pmp-4 – Peroxisomal Membrane Protein related, Caenorhabditis elegans

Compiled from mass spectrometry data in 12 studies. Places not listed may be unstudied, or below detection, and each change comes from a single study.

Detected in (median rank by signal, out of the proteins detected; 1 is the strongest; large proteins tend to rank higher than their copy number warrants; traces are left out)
* intestine	rank 1200 of 2100 (1 study)
* young adult	rank 2300 of 5200 (2 studies, 1800 to 2800)
* whole animal	rank 2800 of 5500 (2 studies, 2800 to 2900)
* whole body	rank 2900 of 5100 (3 studies, 2800 to 3300)

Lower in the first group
* UV-B (60 mJ/cm2, 6 h) vs mock treatment [whole L1 larvae of Caenorhabditis elegans lin-52(n771) mutants]: 1.6-fold (n=5)
* day 6 vs day 0, wild type [insoluble protein aggregates from Caenorhabditis elegans]: 2.3-fold (n=3)
* ufd-3 mutant vs wild type [whole Caenorhabditis elegans worms]: 4.1-fold (n=3)
* added Sip1 vs no added chaperone [insoluble fraction of lysate from non-synchronized hsp-17 deletion Caenorhabditis elegans heated at 37 °C]: 1.9-fold (n=4)
* day 5 vs day 1 of adulthood, wild type [whole adult C. elegans worms]: quantified only in WT day 1 (n=4)
* day 15 vs day 1 of adulthood, wild type [whole adult C. elegans worms]: 3.5-fold (n=4)
* 200 µg/mL silica nanoparticles vs water mock control [whole 4-day-old adult Caenorhabditis elegans EG1285 unc-47p::GFP GABAergic reporter worms]: 2.3-fold (n=6)

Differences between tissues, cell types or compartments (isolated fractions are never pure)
* gonad vs intestine, single-worm tissue [Caenorhabditis elegans]: quantified only in intestine, 1 worm (n=6)
* gonad vs intestine, tissue pooled from five worms [Caenorhabditis elegans]: quantified only in intestine, 5 worms (n=4)
* gonad vs intestine [Caenorhabditis elegans]: quantified only in intestine (n=3)